## Coatomer subunit beta'-2 (At1g52360) in Arabidopsis thaliana

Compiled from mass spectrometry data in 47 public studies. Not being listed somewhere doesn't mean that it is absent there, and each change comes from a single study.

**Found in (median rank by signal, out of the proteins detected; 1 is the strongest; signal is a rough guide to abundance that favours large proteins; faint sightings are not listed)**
• mature pollen [no. 300 of 3700 (1 study)]
• leaf epidermis [no. 390 of 3700 (1 study)]
• root [no. 620 of 6600 (5 studies, 190 to 3100)]
• shoot [no. 620 of 4400 (5 studies, 300 to 1900)]
• cultured cells [no. 620 of 3500 (3 studies, 380 to 1600)]
• cell suspension culture [no. 880 of 4800 (1 study)]
• seed [no. 1200 of 7800 (1 study)]
• leaf epidermis (Arabidopsis thaliana with Fusarium graminearum) [no. 820 of 3600 (1 study)]
• dry seed [no. 770 of 2800 (1 study)]
• leaf [no. 1000 of 2600 (7 studies, 820 to 1900)]
• whole plant [no. 1700 of 4800 (4 studies, 480 to 4100)]
• seedling (Arabidopsis thaliana with Actinacidiphila bryophytorum) [no. 1300 of 2400 (1 study)]
• seedling (Arabidopsis thaliana with Actinacidiphila cocklensis) [no. 1300 of 2400 (1 study)]
• seedling [no. 1900 of 4500 (14 studies, middle half 840 to 2100)]
• embryo [no. 1300 of 1900 (1 study)]
• rosette [no. 2000 of 3100 (4 studies, 410 to 2800)]

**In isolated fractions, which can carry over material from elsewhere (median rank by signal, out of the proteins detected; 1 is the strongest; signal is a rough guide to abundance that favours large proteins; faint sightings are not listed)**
• inflorescence, nuclei-enriched extract [no. 210 of 3200 (1 study)]
• cell suspension culture, soluble fraction [no. 1500 of 6000 (1 study)]
• seed, monosomes [no. 1600 of 6300 (1 study)]

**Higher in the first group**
• rosette leaves of hydroponically grown Arabidopsis thaliana Col-0 plants; iron deficiency vs control: 1.7× (n=4)
• rosette leaves of hydroponically grown Arabidopsis thaliana Col-0 plants; simultaneous copper and iron deficiency vs control: 1.7× (n=4)
• leaves of 28-day-old Arabidopsis thaliana plants; pNHP1 line vs wild type: 1.6× (n=3)
• leaves of 28-day-old Arabidopsis thaliana plants; pNHP2 line vs wild type: 1.5× (n=3)
• seedlings of Arabidopsis thaliana Col-0; 150 mM NaCl for 2 days vs untreated, in Col-0: 1.5× (n=3)
• whole Arabidopsis thaliana plants; var1-1 mutant vs wild type, under cold stress at 12 °C: 1.9× (n=3)

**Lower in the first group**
• seeds of Arabidopsis thaliana accession Cvi-0 vs seeds of Arabidopsis thaliana accession Col-0; Cvi-0 vs Col-0, imbibed seeds, monosomal fraction: 16× (n=3)
• whole seedlings of Arabidopsis thaliana Col-0 grown 3 days in the dark; 24 h white light vs 0 h (etiolated): 1.5× (n=3)
• whole seedlings of Arabidopsis thaliana Col-0 grown 3 days in the dark; 48 h white light vs 0 h (etiolated): 2.2× (n=3)
• whole seedlings of Arabidopsis thaliana Col-0 grown 3 days in the dark; 72 h white light vs 0 h (etiolated): 2× (n=3)
• whole seedlings of Arabidopsis thaliana Col-0 grown 3 days in the dark; 96 h white light vs 0 h (etiolated): 1.7× (n=3)